Staphylococcus aureus recG – ATP-dependent DNA helicase RecG

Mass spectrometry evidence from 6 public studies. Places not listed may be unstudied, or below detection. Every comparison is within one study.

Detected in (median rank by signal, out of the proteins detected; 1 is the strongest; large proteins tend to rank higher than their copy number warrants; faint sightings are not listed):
cultured cells | rank 900 of 1600 (4 studies, 480 to 1300)

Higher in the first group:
A549 cell infection environment vs TSB medium — ciprofloxacin-sensitive Staphylococcus aureus (strain NCTC 8325 background) — 1.9× (n=3)

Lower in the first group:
stationary phase vs exponential phase — Staphylococcus aureus NCTC8325 cultures in Mueller-Hinton broth — 2.1× (n=4)
500 µM 2,2-dipyridyl (6 h) vs untreated — Staphylococcus aureus USA300 LAC wild-type cells grown in TSB — 2.6× (n=3)